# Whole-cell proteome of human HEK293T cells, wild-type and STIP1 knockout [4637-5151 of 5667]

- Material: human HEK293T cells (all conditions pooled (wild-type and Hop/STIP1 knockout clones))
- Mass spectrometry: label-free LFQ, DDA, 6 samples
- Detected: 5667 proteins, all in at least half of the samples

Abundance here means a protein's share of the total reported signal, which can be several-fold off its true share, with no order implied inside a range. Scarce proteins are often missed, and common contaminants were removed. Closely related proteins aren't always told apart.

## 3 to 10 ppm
- ABHD6
- ABL2
- ACY1
- ADAT2
- AGO1
- AGPAT5
- ALDH1L1
- ANKMY2
- ANKRD46
- ANO6
- AP1S1
- APOBEC3C
- APTX
- ARAF
- ARFGEF1
- ARFGEF2
- ARFRP1
- ARHGAP35
- ARRB1
- ARRB2
- AS3MT
- ATE1
- ATF7
- ATG5
- ATP6V1D
- ATP7A
- ATPAF2
- ATXN3
- ATXN7L3B
- BAP1
- BCAM
- BCAS3
- BCL2L12
- BCL9
- BET1
- BICRA
- BLOC1S5
- BRD9
- BRMS1L
- BUD13
- BUD23
- C15orf39
- C1orf174
- C1orf50
- C5orf22
- CADM4
- CASP9
- CCNY
- CCNYL1
- CCP110
- CD46
- CD58
- CDC7
- CDCA3
- CDCA7L
- CDK5RAP2
- CEBPG
- CECR2
- CEP131
- CEP41
- CHML
- CHMP3
- CIAO3
- CINP
- CLCN3
- CMBL
- CNOT6/CNOT6L
- COQ5
- COQ7
- CPNE8
- CRYGD
- CTSH
- CYP20A1
- CYTH3
- DCTN6
- DCX
- DECR2
- DENND4A
- DENND6A
- DESI1
- DGKE
- DHRS11
- DHX34
- DMAC2
- DNAJB4
- DNMT3B
- DNTTIP1
- DPP9
- DPYSL4
- DUS1L
- DUSP12
- DYRK1A
- EAF1
- ECT2
- EEF2K
- EEPD1
- EGFR
- EHBP1
- ELMO2
- ELP3
- EML1
- EMSY
- EPHB4
- EPHX2
- ERAP1
- ERO1B
- ETNK1
- FADS2
- FAM210B
- FBXO44
- FDX2
- FGFR1OP2
- FKBP9
- FLVCR1
- FOXK2
- FOXO3
- FPGT
- FRG1
- FSTL1
- FYCO1
- GAN
- GDE1
- GET1
- GET4
- GIT2
- GMEB2
- GNG7
- GORAB
- GPAA1
- GPATCH2L
- GPBP1
- GPC6
- GPSM1
- GTPBP8
- GXYLT1
- H2AC6/H2AC25/H2AC4
- HASPIN
- HAUS1
- HAUS2
- HAUS3
- HAUS4
- HECTD3
- HIF1AN
- HOXA13
- HOXA5
- HPS6
- HSPA1L
- HTATIP2
- ICMT
- IFNGR1
- IFRD1
- IFT22
- IFT56
- IMPACT
- INSR
- INTS10
- INTS11
- INTS8
- IQGAP3
- IQSEC1
- ITPR3
- ITPRID2
- KANSL2
- KAT8
- KATNA1
- KCTD3
- KIAA0319L
- KIAA1143
- KIAA1191
- KIF18B
- KIF1A
- KIF1C
- KIRREL1
- KLHL7
- KLRG2
- KMT2C
- KTI12
- KYAT1
- LATS1
- LCMT1
- LDLR
- LEF1
- LENG1
- LGALS1
- LIMD2
- LIN54
- LMAN2L
- LRCH4
- LRIF1
- LRRC8A
- LRRC8C
- LYRM2
- MAGEB2
- MAGI1
- MAN1A1
- MAP3K2
- MAPKAP1
- MCL1
- MCM10
- MCRS1
- MED11
- MED22
- MED25
- MED27
- MEIS1/MEIS2
- MELK
- METTL26
- MIEF1
- MINDY3
- MINK1
- MKNK1
- MLLT10
- MLLT3
- MOXD1
- MRGBP
- MRPL20
- MRPS33
- MTA3
- MTARC2
- MTERF4
- MTFR1L
- MTG1
- MTIF3
- MTNAP1
- MTX3
- MUC16
- MYO5A
- MYO9A
- MZT1
- N4BP1
- NAGLU
- NCK2
- NCOA2
- NEK1
- NEK3
- NF2
- NFYB
- NGRN
- NHEJ1
- NKAPD1
- NLRX1
- NME6
- NOPCHAP1
- NR2C2
- NR2C2AP
- NRCAM
- NRDE2
- NSMCE3
- NUDT4
- OBSL1
- OTUD3
- OTUD4
- PAAF1
- PACC1
- PAK1IP1
- PALM
- PARVB
- PATJ
- PCYT2
- PDE6D
- PDP1
- PDSS2
- PHC3
- PIKFYVE
- PJA2
- PLCG2
- PLP2
- PMF1
- PNISR
- PNPLA6
- PODXL2
- POGLUT2
- POLR3K
- POP4
- PPCDC
- PPCS
- PPIC
- PPP1R13B
- PPP1R14A
- PRDM2
- PRKRIP1
- PRMT9
- PRR14L
- PSEN1
- PSTPIP2
- PTDSS1
- PTGR2
- PTPRK
- PTRH1
- RAB11FIP5
- RAB2B
- RABGEF1
- RAD51AP1
- RADIL
- RANBP10
- RANGRF
- RASAL2
- RB1
- RBM38/RBM24
- RBM47
- RBMS2
- RBMX2
- RBPMS
- RBPMS2
- RBSN
- RETREG3
- RFX5
- RGPD5
- RICTOR
- RIPOR1
- RMC1
- RMND5A
- RNASEH1
- RNF220
- RNGTT
- RNPC3
- RP9
- RPL22L1
- RPP25
- RSBN1
- RTN1
- RUFY3
- RWDD4
- RXRB
- SAP30
- SATB1
- SAV1
- SBF1
- SCFD2
- SCRN2
- SEC22A
- SECISBP2
- SELENOH
- SENP1
- SENP2
- SEPHS2
- SEPTIN10
- SESN2
- SH3GL3
- SIX4
- SKA1
- SKP2
- SLAIN1
- SLAIN2
- SLC12A7
- SLC12A9
- SLC19A1
- SLC25A10
- SLC25A19
- SLC26A6
- SLC35B2
- SLC35E1
- SLC6A8
- SLITRK5
- SMARCAL1
- SMARCD3
- SMG7
- SMG8
- SMIM12
- SMIM13
- SMIM20
- SNUPN
- SNX17
- SNX18
- SNX30
- SORT1
- SPG7
- SPNS1
- SPRYD7
- SREK1IP1
- SS18L1
- SSBP3/SSBP2/SSBP4
- STAG1
- STARD7
- STIM2
- STK3
- STK38
- STX3
- SUPT20H
- SVIL
- SYNJ1
- SYNRG
- TACC1
- TAF7
- TAF8
- TAOK2
- TATDN3
- TBC1D10A
- TBC1D23
- TBCEL
- TDP1
- TEAD1
- TEAD4/TEAD3
- TGS1
- THADA
- TIPIN
- TMED3
- TMEM97
- TMT1B
- TOR1B
- TOR3A
- TP53I11
- TRAF2
- TRIM4
- TRMT10A
- TRPS1
- TRPT1
- TTC28
- TTI2
- TUBA4A
- TUBGCP3
- TUBGCP4
- TUSC2
- TUT7
- TYSND1
- UBAP1
- UBE2R2
- UBTD2
- UHRF2
- USE1
- USF2
- USP1
- USP4
- VAMP4
- VMA12
- VPS33A
- VPS37C
- VRK3
- WASHC3
- WDR13
- WDR41
- WDR53
- WDR59
- WDR7
- WDR76
- WDR81
- WDR91
- WIPF2
- WNK2
- XPA
- XPO6
- XPR1
- YIPF3
- YJU2
- YOD1
- ZBTB14
- ZBTB40
- ZBTB48
- ZBTB8OS
- ZCCHC17
- ZCCHC7
- ZFP62
- ZFP64
- ZFX/ZFY
- ZGPAT
- ZHX2
- ZIC3
- ZIC5
- ZKSCAN4
- ZNF131
- ZNF184
- ZNF292
- ZNF316
- ZNF581
- ZNF691
- ZNF746
- ZNF845
- ZNHIT1
- ZWILCH
- ZZZ3

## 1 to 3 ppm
- ACSS3
- ADO
- APOL2
- C1orf226
- CENPX
- CEP78
- CERS1
- CHM
- COG8
- CPNE2
- CTIF
- DNAJC12
- EML2
- FAM114A1
- FAM117B
- FAM210A
- GALE
- HECTD4
- KANSL3
- KLF12
- MAPK12
- MEX3A
- NID1
- OARD1
- PAPOLG
- PCDH7
- PCIF1
- PECR
- PHRF1
- PLA2G15
- PPP1R14C
- PRTFDC1
- PTPRA
- R3HDM1
- RAD51C
- RASA1
- RBL1
- SHB
- SHPRH
- SIRT3
- TRIM32
- TRNAU1AP
- TWNK
- ZNF516
- ZNF664